## SAUSA300_0237 – Inosine-uridine preferring nucleoside hydrolase in Staphylococcus aureus [A0A0H2XG26]

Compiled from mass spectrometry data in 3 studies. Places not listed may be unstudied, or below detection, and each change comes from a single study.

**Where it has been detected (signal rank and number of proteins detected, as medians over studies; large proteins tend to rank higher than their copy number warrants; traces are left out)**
cultured cells | no. 960 of 1900 (1 study)

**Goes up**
16 h vs 3 h of growth [cells of Staphylococcus aureus USA300 LAC grown in TSB]: 2.5× (n=4)
growth on bovine serum vs growth on BHI [Staphylococcus aureus JE2 (MRSA) cultures grown on agar]: 1.5× (n=5)

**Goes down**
growth in milk vs growth on BHI [Staphylococcus aureus JE2 (MRSA) cultures grown on agar]: quantified only in BHI (n=5)
growth in milk vs growth on bovine serum [Staphylococcus aureus JE2 (MRSA) cultures grown on agar]: quantified only in Serum (n=5)

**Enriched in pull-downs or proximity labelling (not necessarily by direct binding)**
6 µM L15 probe vs DMSO [Staphylococcus aureus USA300 Lac (JE2) cells, UV-irradiated, biotin-clicked and streptavidin-enriched]: 13× (n=4)